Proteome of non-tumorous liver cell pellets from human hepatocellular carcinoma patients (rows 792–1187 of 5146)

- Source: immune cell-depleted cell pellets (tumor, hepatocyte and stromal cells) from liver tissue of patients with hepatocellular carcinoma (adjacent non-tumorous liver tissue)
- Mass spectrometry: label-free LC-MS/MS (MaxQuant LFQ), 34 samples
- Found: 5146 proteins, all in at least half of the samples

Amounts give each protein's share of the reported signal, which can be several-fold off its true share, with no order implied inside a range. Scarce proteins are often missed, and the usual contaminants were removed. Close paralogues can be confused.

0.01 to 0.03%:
{"gene": "A1BG", "protein name": "Alpha-1B-glycoprotein"}
{"gene": "A1CF", "protein name": "APOBEC1 complementation factor"}
{"gene": "AARS1", "protein name": "Alanine--tRNA ligase, cytoplasmic"}
{"gene": "ABCC6", "protein name": "ATP-binding cassette sub-family C member 6"}
{"gene": "ACACA", "protein name": "Acetyl-CoA carboxylase 1"}
{"gene": "ACAD9", "protein name": "Complex I assembly factor ACAD9, mitochondrial"}
{"gene": "ACOT12", "protein name": "Acetyl-coenzyme A thioesterase"}
{"gene": "ACOT9", "protein name": "Acyl-coenzyme A thioesterase 9, mitochondrial"}
{"gene": "ACSF3", "protein name": "Malonate--CoA ligase ACSF3, mitochondrial"}
{"gene": "ACSM3", "protein name": "Acyl-coenzyme A synthetase ACSM3, mitochondrial"}
{"gene": "ADI1", "protein name": "Acireductone dioxygenase"}
{"gene": "AHSG", "protein name": "Alpha-2-HS-glycoprotein"}
{"gene": "AIMP2", "protein name": "Aminoacyl tRNA synthase complex-interacting multifunctional protein 2"}
{"gene": "AK1", "protein name": "Adenylate kinase isoenzyme 1"}
{"gene": "AKR1B1", "protein name": "Aldo-keto reductase family 1 member B1"}
{"gene": "AKR1B10", "protein name": "Aldo-keto reductase family 1 member B10"}
{"gene": "AKR7A2", "protein name": "Aflatoxin B1 aldehyde reductase member 2"}
{"gene": "ALDH18A1", "protein name": "Delta-1-pyrroline-5-carboxylate synthase"}
{"gene": "ALDOC", "protein name": "Fructose-bisphosphate aldolase C"}
{"gene": "AMACR", "protein name": "Alpha-methylacyl-CoA racemase"}
{"gene": "AMT", "protein name": "Aminomethyltransferase, mitochondrial"}
{"gene": "ANPEP", "protein name": "Aminopeptidase N"}
{"gene": "ANXA11", "protein name": "Annexin A11"}
{"gene": "AOC3", "protein name": "Amine oxidase [copper-containing] 3"}
{"gene": "AP1G1", "protein name": "AP-1 complex subunit gamma-1"}
{"gene": "AP2B1", "protein name": "AP-2 complex subunit beta"}
{"gene": "APEH", "protein name": "Acylamino-acid-releasing enzyme"}
{"gene": "APEX1", "protein name": "DNA repair nuclease/redox regulator APEX1"}
{"gene": "APOA4", "protein name": "Apolipoprotein A-IV"}
{"gene": "APOC1", "protein name": "Apolipoprotein C-I"}
{"gene": "APOC3", "protein name": "Apolipoprotein C-III"}
{"gene": "APOD", "protein name": "Apolipoprotein D"}
{"gene": "APOH", "protein name": "Beta-2-glycoprotein 1"}
{"gene": "ARF4", "protein name": "ADP-ribosylation factor 4"}
{"gene": "ARHGAP1", "protein name": "Rho GTPase-activating protein 1"}
{"gene": "ARHGDIB", "protein name": "Rho GDP-dissociation inhibitor 2"}
{"gene": "ARL6IP5", "protein name": "PRA1 family protein 3"}
{"gene": "ARL8B", "protein name": "ADP-ribosylation factor-like protein 8B"}
{"gene": "ARPC5", "protein name": "Actin-related protein 2/3 complex subunit 5"}
{"gene": "ASPH", "protein name": "Aspartyl/asparaginyl beta-hydroxylase"}
{"gene": "ASPN", "protein name": "Asporin"}
{"gene": "ATL3", "protein name": "Atlastin-3"}
{"gene": "ATP5F1EP2/ATP5F1E", "protein name": "ATP synthase subunit epsilon-like protein, mitochondrial"}
{"gene": "ATP5ME", "protein name": "ATP synthase F(0) complex subunit e, mitochondrial"}
{"gene": "ATP5PF", "protein name": "ATP synthase peripheral stalk subunit F6, mitochondrial"}
{"gene": "AZU1", "protein name": "Azurocidin"}
{"gene": "BANF1", "protein name": "Barrier-to-autointegration factor"}
{"gene": "BCKDHA", "protein name": "2-oxoisovalerate dehydrogenase subunit alpha, mitochondrial"}
{"gene": "BDH2", "protein name": "Dehydrogenase/reductase SDR family member 6"}
{"gene": "BZW1", "protein name": "eIF5-mimic protein 2"}
{"gene": "C1QB", "protein name": "Complement C1q subcomponent subunit B"}
{"gene": "C1QBP", "protein name": "Complement component 1 Q subcomponent-binding protein, mitochondrial"}
{"gene": "C5", "protein name": "Complement C5"}
{"gene": "C8orf82", "protein name": "UPF0598 protein C8orf82"}
{"gene": "C9", "protein name": "Complement component C9"}
{"gene": "CAPNS1", "protein name": "Calpain small subunit 1"}
{"gene": "CAPZA1", "protein name": "F-actin-capping protein subunit alpha-1"}
{"gene": "CAPZA2", "protein name": "F-actin-capping protein subunit alpha-2"}
{"gene": "CAVIN1", "protein name": "Caveolae-associated protein 1"}
{"gene": "CBR4", "protein name": "3-oxoacyl-[acyl-carrier-protein] reductase"}
{"gene": "CCDC47", "protein name": "PAT complex subunit CCDC47"}
{"gene": "CD163", "protein name": "Scavenger receptor cysteine-rich type 1 protein M130"}
{"gene": "CD59", "protein name": "CD59 glycoprotein"}
{"gene": "CFB", "protein name": "Complement factor B"}
{"gene": "CFL2", "protein name": "Cofilin-2"}
{"gene": "CHCHD3", "protein name": "MICOS complex subunit MIC19"}
{"gene": "CLIC4", "protein name": "Chloride intracellular channel protein 4"}
{"gene": "CLUH", "protein name": "Clustered mitochondria protein homolog"}
{"gene": "CLYBL", "protein name": "Citramalyl-CoA lyase, mitochondrial"}
{"gene": "CMAS", "protein name": "N-acylneuraminate cytidylyltransferase"}
{"gene": "CNP", "protein name": "2',3'-cyclic-nucleotide 3'-phosphodiesterase"}
{"gene": "COPE", "protein name": "Coatomer subunit epsilon"}
{"gene": "CORO1B", "protein name": "Coronin-1B"}
{"gene": "CORO1C", "protein name": "Coronin-1C"}
{"gene": "COTL1", "protein name": "Coactosin-like protein"}
{"gene": "COX6C", "protein name": "Cytochrome c oxidase subunit 6C"}
{"gene": "CTNND1", "protein name": "Catenin delta-1"}
{"gene": "CTSZ", "protein name": "Cathepsin Z"}
{"gene": "CUTA", "protein name": "Protein CutA"}
{"gene": "CYB5R1", "protein name": "NADH-cytochrome b5 reductase 1"}
{"gene": "CYFIP1", "protein name": "Cytoplasmic FMR1-interacting protein 1"}
{"gene": "CYP2B6", "protein name": "Cytochrome P450 2B6"}
{"gene": "CYP4F11", "protein name": "Cytochrome P450 4F11"}
{"gene": "CYP51A1", "protein name": "Lanosterol 14-alpha demethylase"}
{"gene": "DAD1", "protein name": "Dolichyl-diphosphooligosaccharide--protein glycosyltransferase subunit DAD1"}
{"gene": "DAO", "protein name": "D-amino-acid oxidase"}
{"gene": "DBI", "protein name": "Acyl-CoA-binding protein"}
{"gene": "DCN", "protein name": "Decorin"}
{"gene": "DDAH1", "protein name": "N(G),N(G)-dimethylarginine dimethylaminohydrolase 1"}
{"gene": "DDX1", "protein name": "ATP-dependent RNA helicase DDX1"}
{"gene": "DDX3X", "protein name": "ATP-dependent RNA helicase DDX3X"}
{"gene": "DHCR7", "protein name": "7-dehydrocholesterol reductase"}
{"gene": "DHX15", "protein name": "ATP-dependent RNA helicase DHX15"}
{"gene": "DIABLO", "protein name": "Diablo IAP-binding mitochondrial protein"}
{"gene": "DIAPH1", "protein name": "Protein diaphanous homolog 1"}
{"gene": "DLAT", "protein name": "Dihydrolipoyllysine-residue acetyltransferase component of pyruvate dehydrogenase complex, mitochondrial"}
{"gene": "DNAJA1", "protein name": "DnaJ homolog subfamily A member 1"}
{"gene": "DNAJA2", "protein name": "DnaJ homolog subfamily A member 2"}
{"gene": "DNAJB9", "protein name": "DnaJ homolog subfamily B member 9"}
{"gene": "DNM2", "protein name": "Dynamin-2"}
{"gene": "DPP3", "protein name": "Dipeptidyl peptidase 3"}
{"gene": "DPP4", "protein name": "Dipeptidyl peptidase 4"}
{"gene": "DPYSL3", "protein name": "Dihydropyrimidinase-related protein 3"}
{"gene": "E9PAM4", "protein name": "Phosphatidylinositol 4-kinase type 2"}
{"gene": "EFHD2", "protein name": "EF-hand domain-containing protein D2"}
{"gene": "EFTUD2", "protein name": "116 kDa U5 small nuclear ribonucleoprotein component"}
{"gene": "EHD2", "protein name": "EH domain-containing protein 2"}
{"gene": "EIF2S1", "protein name": "Eukaryotic translation initiation factor 2 subunit 1"}
{"gene": "EIF3E", "protein name": "Eukaryotic translation initiation factor 3 subunit E"}
{"gene": "EIF3I", "protein name": "Eukaryotic translation initiation factor 3 subunit I"}
{"gene": "EIF3L", "protein name": "Eukaryotic translation initiation factor 3 subunit L"}
{"gene": "EIF3M", "protein name": "Eukaryotic translation initiation factor 3 subunit M"}
{"gene": "EIF4A2", "protein name": "Eukaryotic initiation factor 4A-II"}
{"gene": "EIF4A3", "protein name": "Eukaryotic initiation factor 4A-III"}
{"gene": "ENO3", "protein name": "Beta-enolase"}
{"gene": "EPB41", "protein name": "Protein 4.1"}
{"gene": "EPB42", "protein name": "Protein 4.2"}
{"gene": "EPX", "protein name": "Eosinophil peroxidase"}
{"gene": "ERAP1", "protein name": "Endoplasmic reticulum aminopeptidase 1"}
{"gene": "ERO1A", "protein name": "ERO1-like protein alpha"}
{"gene": "ETHE1", "protein name": "Persulfide dioxygenase ETHE1, mitochondrial"}
{"gene": "EZR", "protein name": "Ezrin"}
{"gene": "F2", "protein name": "Prothrombin"}
{"gene": "F9", "protein name": "Coagulation factor IX"}
{"gene": "FAM120A", "protein name": "Constitutive coactivator of PPAR-gamma-like protein 1"}
{"gene": "FARP1", "protein name": "FERM, ARHGEF and pleckstrin domain-containing protein 1"}
{"gene": "FARSB", "protein name": "Phenylalanine--tRNA ligase beta subunit"}
{"gene": "FBL", "protein name": "rRNA 2'-O-methyltransferase fibrillarin"}
{"gene": "FDX1", "protein name": "Adrenodoxin, mitochondrial"}
{"gene": "FECH", "protein name": "Ferrochelatase, mitochondrial"}
{"gene": "FERMT3", "protein name": "Fermitin family homolog 3"}
{"gene": "FGGY", "protein name": "FGGY carbohydrate kinase domain-containing protein"}
{"gene": "FIS1", "protein name": "Mitochondrial fission 1 protein"}
{"gene": "FLOT1", "protein name": "Flotillin-1"}
{"gene": "FSCN1", "protein name": "Fascin"}
{"gene": "G6PD", "protein name": "Glucose-6-phosphate 1-dehydrogenase"}
{"gene": "GAA", "protein name": "Lysosomal alpha-glucosidase"}
{"gene": "GALE", "protein name": "UDP-glucose 4-epimerase"}
{"gene": "GALM", "protein name": "Galactose mutarotase"}
{"gene": "GALT", "protein name": "Galactose-1-phosphate uridylyltransferase"}
{"gene": "GART", "protein name": "Trifunctional purine biosynthetic protein adenosine-3"}
{"gene": "GBP1", "protein name": "Guanylate-binding protein 1"}
{"gene": "GDA", "protein name": "Guanine deaminase"}
{"gene": "GFM1", "protein name": "Elongation factor G, mitochondrial"}
{"gene": "GGH", "protein name": "Gamma-glutamyl hydrolase"}
{"gene": "GGT5", "protein name": "Glutathione hydrolase 5 proenzyme"}
{"gene": "GLS2", "protein name": "Glutaminase liver isoform, mitochondrial"}
{"gene": "GLUL", "protein name": "Glutamine synthetase"}
{"gene": "GLYATL1", "protein name": "Glycine N-acyltransferase-like protein 1"}
{"gene": "GLYCTK", "protein name": "Glycerate kinase"}
{"gene": "GNPNAT1", "protein name": "Glucosamine 6-phosphate N-acetyltransferase"}
{"gene": "GPX4", "protein name": "Phospholipid hydroperoxide glutathione peroxidase GPX4"}
{"gene": "GRPEL1", "protein name": "GrpE protein homolog 1, mitochondrial"}
{"gene": "GSR", "protein name": "Glutathione reductase, mitochondrial"}
{"gene": "GSS", "protein name": "Glutathione synthetase"}
{"gene": "GSTT1", "protein name": "Glutathione S-transferase theta-1"}
{"gene": "GUSB", "protein name": "Beta-glucuronidase"}
{"gene": "H1-0", "protein name": "Histone H1.0"}
{"gene": "HAL", "protein name": "Histidine ammonia-lyase"}
{"gene": "HAO2", "protein name": "2-Hydroxyacid oxidase 2"}
{"gene": "HBE1", "protein name": "Hemoglobin subunit epsilon"}
{"gene": "HDAC6", "protein name": "Protein deacetylase HDAC6"}
{"gene": "HDHD3", "protein name": "Haloacid dehalogenase-like hydrolase domain-containing protein 3"}
{"gene": "HEXB", "protein name": "Beta-hexosaminidase subunit beta"}
{"gene": "HGS", "protein name": "Hepatocyte growth factor-regulated tyrosine kinase substrate"}
{"gene": "HINT2", "protein name": "Adenosine 5'-monophosphoramidase HINT2"}
{"gene": "HKDC1", "protein name": "Hexokinase HKDC1"}
{"gene": "HLA-DRA", "protein name": "HLA class II histocompatibility antigen, DR alpha chain"}
{"gene": "HNRNPH1", "protein name": "Heterogeneous nuclear ribonucleoprotein H"}
{"gene": "HNRNPUL2", "protein name": "Heterogeneous nuclear ribonucleoprotein U-like protein 2"}
{"gene": "HP1BP3", "protein name": "Heterochromatin protein 1-binding protein 3"}
{"gene": "HPGD", "protein name": "15-hydroxyprostaglandin dehydrogenase [NAD(+)]"}
{"gene": "HRG", "protein name": "Histidine-rich glycoprotein"}
{"gene": "HSD17B8", "protein name": "(3R)-3-hydroxyacyl-CoA dehydrogenase"}
{"gene": "HSP90AB4P", "protein name": "Putative heat shock protein HSP 90-beta 4"}
{"gene": "HSPA4", "protein name": "Heat shock 70 kDa protein 4"}
{"gene": "HSPA6", "protein name": "Heat shock 70 kDa protein 6"}
{"gene": "HTATIP2", "protein name": "Protein HTATIP2"}
{"gene": "HUWE1", "protein name": "E3 ubiquitin-protein ligase HUWE1"}
{"gene": "IARS1", "protein name": "Isoleucine--tRNA ligase, cytoplasmic"}
{"gene": "IDH3A", "protein name": "Isocitrate dehydrogenase [NAD] subunit alpha, mitochondrial"}
{"gene": "IFI16", "protein name": "Gamma-interferon-inducible protein 16"}
{"gene": "IGHG3", "protein name": "Immunoglobulin heavy constant gamma 3"}
{"gene": "ILF2", "protein name": "Interleukin enhancer-binding factor 2"}
{"gene": "ILF3", "protein name": "Interleukin enhancer-binding factor 3"}
{"gene": "ILK", "protein name": "Scaffold protein ILK"}
{"gene": "ILVBL", "protein name": "2-hydroxyacyl-CoA lyase 2"}
{"gene": "INHBE", "protein name": "Inhibin beta E chain"}
{"gene": "IPO5", "protein name": "Importin-5"}
{"gene": "ISG15", "protein name": "Ubiquitin-like protein ISG15"}
{"gene": "ISOC1", "protein name": "Isochorismatase domain-containing protein 1"}
{"gene": "ITGA1", "protein name": "Integrin alpha-1"}
{"gene": "ITGB1", "protein name": "Integrin beta-1"}
{"gene": "JUP", "protein name": "Junction plakoglobin"}
{"gene": "KMO", "protein name": "Kynurenine 3-monooxygenase"}
{"gene": "KNG1", "protein name": "Kininogen-1"}
{"gene": "KYNU", "protein name": "Kynureninase"}
{"gene": "LACTB2", "protein name": "Endoribonuclease LACTB2"}
{"gene": "LAMP1", "protein name": "Lysosome-associated membrane glycoprotein 1"}
{"gene": "LARS1", "protein name": "Leucine--tRNA ligase, cytoplasmic"}
{"gene": "LHPP", "protein name": "Phospholysine phosphohistidine inorganic pyrophosphate phosphatase"}
{"gene": "LMNB2", "protein name": "Lamin-B2"}
{"gene": "LYPLAL1", "protein name": "Lysophospholipase-like protein 1"}
{"gene": "LYZ", "protein name": "Lysozyme C"}
{"gene": "MACF1", "protein name": "Microtubule actin crosslinking factor 1"}
{"gene": "MACROH2A1", "protein name": "Core histone macro-H2A.1"}
{"gene": "MAPK1", "protein name": "Mitogen-activated protein kinase 1"}
{"gene": "MARS1", "protein name": "Methionine--tRNA ligase, cytoplasmic"}
{"gene": "MAT2A", "protein name": "S-adenosylmethionine synthase isoform type-2"}
{"gene": "MATR3", "protein name": "Matrin-3"}
{"gene": "ME2", "protein name": "NAD-dependent malic enzyme, mitochondrial"}
{"gene": "MFAP4", "protein name": "Microfibril-associated glycoprotein 4"}
{"gene": "MGLL", "protein name": "Monoglyceride lipase"}
{"gene": "MGST3", "protein name": "Glutathione S-transferase 3, mitochondrial"}
{"gene": "MMAB", "protein name": "Corrinoid adenosyltransferase MMAB"}
{"gene": "MNDA", "protein name": "Myeloid cell nuclear differentiation antigen"}
{"gene": "MPC1", "protein name": "Mitochondrial pyruvate carrier 1"}
{"gene": "MRC1", "protein name": "Macrophage mannose receptor 1"}
{"gene": "MT-CO1", "protein name": "Cytochrome c oxidase subunit 1"}
{"gene": "MTHFS", "protein name": "5-formyltetrahydrofolate cyclo-ligase"}
{"gene": "MYDGF", "protein name": "Myeloid-derived growth factor"}
{"gene": "MYH14", "protein name": "Myosin-14"}
{"gene": "MYL12A", "protein name": "Myosin regulatory light chain 12A"}
{"gene": "MYO18A", "protein name": "Unconventional myosin-XVIIIa"}
{"gene": "NAGK", "protein name": "N-acetyl-D-glucosamine kinase"}
{"gene": "NANS", "protein name": "N-acetylneuraminate-9-phosphate synthase"}
{"gene": "NDUFA10", "protein name": "NADH dehydrogenase [ubiquinone] 1 alpha subcomplex subunit 10, mitochondrial"}
{"gene": "NDUFA12", "protein name": "NADH dehydrogenase [ubiquinone] 1 alpha subcomplex subunit 12"}
{"gene": "NDUFA13", "protein name": "NADH dehydrogenase [ubiquinone] 1 alpha subcomplex subunit 13"}
{"gene": "NDUFA4", "protein name": "Cytochrome c oxidase subunit NDUFA4"}
{"gene": "NDUFA6", "protein name": "NADH dehydrogenase [ubiquinone] 1 alpha subcomplex subunit 6"}
{"gene": "NDUFA8", "protein name": "NADH dehydrogenase [ubiquinone] 1 alpha subcomplex subunit 8"}
{"gene": "NDUFAB1", "protein name": "Acyl carrier protein, mitochondrial"}
{"gene": "NDUFB10", "protein name": "NADH dehydrogenase [ubiquinone] 1 beta subcomplex subunit 10"}
{"gene": "NDUFS3", "protein name": "NADH dehydrogenase [ubiquinone] iron-sulfur protein 3, mitochondrial"}
{"gene": "NDUFS5", "protein name": "NADH dehydrogenase [ubiquinone] iron-sulfur protein 5"}
{"gene": "NIT1", "protein name": "Deaminated glutathione amidase"}
{"gene": "NOMO2/NOMO3", "protein name": "BOS complex subunit NOMO2"}
{"gene": "NOP56", "protein name": "Nucleolar protein 56"}
{"gene": "NOP58", "protein name": "Nucleolar protein 58"}
{"gene": "NPEPPS", "protein name": "Puromycin-sensitive aminopeptidase"}
{"gene": "NSDHL", "protein name": "Sterol-4-alpha-carboxylate 3-dehydrogenase, decarboxylating"}
{"gene": "NSF", "protein name": "Vesicle-fusing ATPase"}
{"gene": "NUCB1", "protein name": "Nucleobindin-1"}
{"gene": "OCIAD1", "protein name": "OCIA domain-containing protein 1"}
{"gene": "OCIAD2", "protein name": "OCIA domain-containing protein 2"}
{"gene": "OGDHL", "protein name": "2-oxoglutarate dehydrogenase-like, mitochondrial"}
{"gene": "OLA1", "protein name": "Obg-like ATPase 1"}
{"gene": "OPA1", "protein name": "Dynamin-like GTPase OPA1, mitochondrial"}
{"gene": "ORM1", "protein name": "Alpha-1-acid glycoprotein 1"}
{"gene": "ORM2", "protein name": "Alpha-1-acid glycoprotein 2"}
{"gene": "OTUB1", "protein name": "Ubiquitin thioesterase OTUB1"}
{"gene": "P4HA2", "protein name": "Prolyl 4-hydroxylase subunit alpha-2"}
{"gene": "PAPSS2", "protein name": "Bifunctional 3'-phosphoadenosine 5'-phosphosulfate synthase 2"}
{"gene": "PARP1", "protein name": "Poly [ADP-ribose] polymerase 1"}
{"gene": "PCBD1", "protein name": "Pterin-4-alpha-carbinolamine dehydratase"}
{"gene": "PCBP2", "protein name": "Poly(rC)-binding protein 2"}
{"gene": "PDXK", "protein name": "Pyridoxal kinase"}
{"gene": "PEPD", "protein name": "Xaa-Pro dipeptidase"}
{"gene": "PGLS", "protein name": "6-phosphogluconolactonase"}
{"gene": "PGM3", "protein name": "Phosphoacetylglucosamine mutase"}
{"gene": "PHKA2", "protein name": "Phosphorylase b kinase regulatory subunit alpha, liver isoform"}
{"gene": "PHKB", "protein name": "Phosphorylase b kinase regulatory subunit beta"}
{"gene": "PITPNB", "protein name": "Phosphatidylinositol transfer protein beta isoform"}
{"gene": "PITRM1", "protein name": "Presequence protease, mitochondrial"}
{"gene": "PMPCA", "protein name": "Mitochondrial-processing peptidase subunit alpha"}
{"gene": "PMPCB", "protein name": "Mitochondrial-processing peptidase subunit beta"}
{"gene": "PNPO", "protein name": "Pyridoxine-5'-phosphate oxidase"}
{"gene": "PON2", "protein name": "Serum paraoxonase/arylesterase 2"}
{"gene": "PPA1", "protein name": "Inorganic pyrophosphatase"}
{"gene": "PRG2", "protein name": "Bone marrow proteoglycan"}
{"gene": "PRKAA1", "protein name": "5'-AMP-activated protein kinase catalytic subunit alpha-1"}
{"gene": "PRKACA", "protein name": "cAMP-dependent protein kinase catalytic subunit alpha"}
{"gene": "PRKAR1A", "protein name": "cAMP-dependent protein kinase type I-alpha regulatory subunit"}
{"gene": "PRKAR2A", "protein name": "cAMP-dependent protein kinase type II-alpha regulatory subunit"}
{"gene": "PRMT1", "protein name": "Protein arginine N-methyltransferase 1"}
{"gene": "PRODH2", "protein name": "Hydroxyproline dehydrogenase"}
{"gene": "PRTN3", "protein name": "Myeloblastin"}
{"gene": "PSMA2", "protein name": "Proteasome subunit alpha type-2"}
{"gene": "PSMB2", "protein name": "Proteasome subunit beta type-2"}
{"gene": "PSMB4", "protein name": "Proteasome subunit beta type-4"}
{"gene": "PSMB5", "protein name": "Proteasome subunit beta type-5"}
{"gene": "PSMB8", "protein name": "Proteasome subunit beta type-8"}
{"gene": "PSMC2", "protein name": "26S proteasome regulatory subunit 7"}
{"gene": "PSMC4", "protein name": "26S proteasome regulatory subunit 6B"}
{"gene": "PSMC5", "protein name": "26S proteasome regulatory subunit 8"}
{"gene": "PSMD1", "protein name": "26S proteasome non-ATPase regulatory subunit 1"}
{"gene": "PSMD12", "protein name": "26S proteasome non-ATPase regulatory subunit 12"}
{"gene": "PSMD5", "protein name": "26S proteasome non-ATPase regulatory subunit 5"}
{"gene": "PSMD6", "protein name": "26S proteasome non-ATPase regulatory subunit 6"}
{"gene": "PSMD7", "protein name": "26S proteasome non-ATPase regulatory subunit 7"}
{"gene": "PSMD8", "protein name": "26S proteasome non-ATPase regulatory subunit 8"}
{"gene": "PTCD1", "protein name": "Pentatricopeptide repeat-containing protein 1, mitochondrial"}
{"gene": "RAB14", "protein name": "Ras-related protein Rab-14"}
{"gene": "RAB2A", "protein name": "Ras-related protein Rab-2A"}
{"gene": "RAB5C", "protein name": "Ras-related protein Rab-5C"}
{"gene": "RAB6A", "protein name": "Ras-related protein Rab-6A"}
{"gene": "RAB7A", "protein name": "Ras-related protein Rab-7a"}
{"gene": "RAB8A", "protein name": "Ras-related protein Rab-8A"}
{"gene": "RAD23B", "protein name": "UV excision repair protein RAD23 homolog B"}
{"gene": "RBP5", "protein name": "Retinol-binding protein 5"}
{"gene": "RDX", "protein name": "Radixin"}
{"gene": "RETSAT", "protein name": "All-trans-retinol 13,14-reductase"}
{"gene": "RMDN2", "protein name": "Regulator of microtubule dynamics protein 2"}
{"gene": "RNF213", "protein name": "E3 ubiquitin-protein ligase RNF213"}
{"gene": "RPL12", "protein name": "Large ribosomal subunit protein uL11"}
{"gene": "RPL19", "protein name": "Large ribosomal subunit protein eL19"}
{"gene": "RPL21", "protein name": "Large ribosomal subunit protein eL21"}
{"gene": "RPL23", "protein name": "Large ribosomal subunit protein uL14"}
{"gene": "RPL24", "protein name": "Large ribosomal subunit protein eL24"}
{"gene": "RPL26", "protein name": "Large ribosomal subunit protein uL24"}
{"gene": "RPL28", "protein name": "Large ribosomal subunit protein eL28"}
{"gene": "RPL34", "protein name": "Large ribosomal subunit protein eL34"}
{"gene": "RPL35", "protein name": "Large ribosomal subunit protein uL29"}
{"gene": "RPL37A", "protein name": "Large ribosomal subunit protein eL43"}
{"gene": "RPL8", "protein name": "Large ribosomal subunit protein uL2"}
{"gene": "RPLP2", "protein name": "Large ribosomal subunit protein P2"}
{"gene": "RPS10", "protein name": ""}
{"gene": "RPS14", "protein name": "Small ribosomal subunit protein uS11"}
{"gene": "RPS19", "protein name": "Small ribosomal subunit protein eS19"}
{"gene": "RPS24", "protein name": "Small ribosomal subunit protein eS24"}
{"gene": "RPS25", "protein name": "Small ribosomal subunit protein eS25"}
{"gene": "RPS27L", "protein name": "Ribosomal protein eS27-like"}
{"gene": "RTCB", "protein name": "RNA-splicing ligase RtcB homolog"}
{"gene": "RUVBL2", "protein name": "RuvB-like 2"}
{"gene": "S100A11", "protein name": "Protein S100-A11"}
{"gene": "S100A4", "protein name": "Protein S100-A4"}
{"gene": "SACM1L", "protein name": "Phosphatidylinositol-3-phosphatase SAC1"}
{"gene": "SAR1A", "protein name": "Small COPII coat GTPase SAR1A"}
{"gene": "SARS1", "protein name": "Serine--tRNA ligase, cytoplasmic"}
{"gene": "SCARB2", "protein name": "Lysosome membrane protein 2"}
{"gene": "SDHC", "protein name": "Succinate dehydrogenase cytochrome b560 subunit, mitochondrial"}
{"gene": "SDHD", "protein name": "Succinate dehydrogenase [ubiquinone] cytochrome b small subunit, mitochondrial"}
{"gene": "SEC22B", "protein name": "Vesicle-trafficking protein SEC22b"}
{"gene": "SEC24C", "protein name": "Protein transport protein Sec24C"}
{"gene": "SEC24D", "protein name": "Protein transport protein Sec24D"}
{"gene": "SEC63", "protein name": "Translocation protein SEC63 homolog"}
{"gene": "SEPTIN11", "protein name": "Septin-11"}
{"gene": "SEPTIN2", "protein name": "Septin-2"}
{"gene": "SEPTIN9", "protein name": "Septin-9"}
{"gene": "SERPINB6", "protein name": "Serpin B6"}
{"gene": "SERPIND1", "protein name": "Heparin cofactor 2"}
{"gene": "SERPINH1", "protein name": "Serpin H1"}
{"gene": "SF3B1", "protein name": "Splicing factor 3B subunit 1"}
{"gene": "SLC25A10", "protein name": "Mitochondrial dicarboxylate carrier"}
{"gene": "SLC25A4", "protein name": "ADP/ATP translocase 1"}
{"gene": "SLC25A6", "protein name": "ADP/ATP translocase 3"}
{"gene": "SLIRP", "protein name": "SRA stem-loop-interacting RNA-binding protein, mitochondrial"}
{"gene": "SNRPB/SNRPN", "protein name": "Small nuclear ribonucleoprotein-associated proteins B and B'"}
{"gene": "SNX2", "protein name": "Sorting nexin-2"}
{"gene": "SPCS2", "protein name": "Signal peptidase complex subunit 2"}
{"gene": "SRPRA", "protein name": "Signal recognition particle receptor subunit alpha"}
{"gene": "SRPRB", "protein name": "Signal recognition particle receptor subunit beta"}
{"gene": "SSB", "protein name": "Lupus La protein"}
{"gene": "SSBP1", "protein name": "Single-stranded DNA-binding protein, mitochondrial"}
{"gene": "SSR4", "protein name": "Translocon-associated protein subunit delta"}
{"gene": "ST13/ST13P4/ST13P5", "protein name": "Hsc70-interacting protein"}
{"gene": "STBD1", "protein name": "Starch-binding domain-containing protein 1"}
{"gene": "STOML2", "protein name": "Stomatin-like protein 2, mitochondrial"}
{"gene": "SUCLA2", "protein name": "Succinate--CoA ligase [ADP-forming] subunit beta, mitochondrial"}
{"gene": "SUOX", "protein name": "Sulfite oxidase, mitochondrial"}
{"gene": "SYNCRIP", "protein name": "Heterogeneous nuclear ribonucleoprotein Q"}
{"gene": "TACO1", "protein name": "Translational activator of cytochrome c oxidase 1"}
{"gene": "THEM6", "protein name": "Protein THEM6"}
{"gene": "THNSL1", "protein name": "Threonine synthase-like 1"}
{"gene": "TMED2", "protein name": "Transmembrane emp24 domain-containing protein 2"}
{"gene": "TMED9", "protein name": "Transmembrane emp24 domain-containing protein 9"}
{"gene": "TMEM205", "protein name": "Transmembrane protein 205"}
{"gene": "TMEM33", "protein name": "Transmembrane protein 33"}
{"gene": "TMPRSS6", "protein name": "Transmembrane protease serine 6"}
{"gene": "TNS1", "protein name": "Tensin-1"}
{"gene": "TOMM70", "protein name": "Mitochondrial import receptor subunit TOM70"}
{"gene": "TPMT", "protein name": "Thiopurine S-methyltransferase"}
{"gene": "TRIM25", "protein name": "E3 ubiquitin/ISG15 ligase TRIM25"}
{"gene": "TRIM28", "protein name": "Transcription intermediary factor 1-beta"}
{"gene": "TRIM4", "protein name": "E3 ubiquitin-protein ligase TRIM4"}
{"gene": "TTR", "protein name": "Transthyretin"}
{"gene": "TUBA1A/TUBA3D/TUBA3C", "protein name": "Tubulin alpha-1A chain"}
{"gene": "TWF1", "protein name": "Twinfilin-1"}
{"gene": "TXNDC17", "protein name": "Thioredoxin domain-containing protein 17"}
{"gene": "TYMP", "protein name": "Thymidine phosphorylase"}
{"gene": "UBR4", "protein name": "E3 ubiquitin-protein ligase UBR4"}
{"gene": "UFL1", "protein name": "E3 UFM1-protein ligase 1"}
{"gene": "UGT2A3", "protein name": "UDP-glucuronosyltransferase 2A3"}
{"gene": "UGT2B17", "protein name": "UDP-glucuronosyltransferase 2B17"}
{"gene": "UQCRB", "protein name": "Cytochrome b-c1 complex subunit 7"}
{"gene": "USP14", "protein name": "Ubiquitin carboxyl-terminal hydrolase 14"}
{"gene": "USP5", "protein name": "Ubiquitin carboxyl-terminal hydrolase 5"}
{"gene": "VAT1", "protein name": "Synaptic vesicle membrane protein VAT-1 homolog"}
{"gene": "VPS29", "protein name": "Vacuolar protein sorting-associated protein 29"}
{"gene": "WARS1", "protein name": "Tryptophan--tRNA ligase, cytoplasmic"}
{"gene": "WASHC4", "protein name": "WASH complex subunit 4"}
{"gene": "XPO1", "protein name": "Exportin-1"}
{"gene": "XYLB", "protein name": "Xylulose kinase"}
{"gene": "YARS1", "protein name": "Tyrosine--tRNA ligase, cytoplasmic"}
{"gene": "YWHAQ", "protein name": "14-3-3 protein theta"}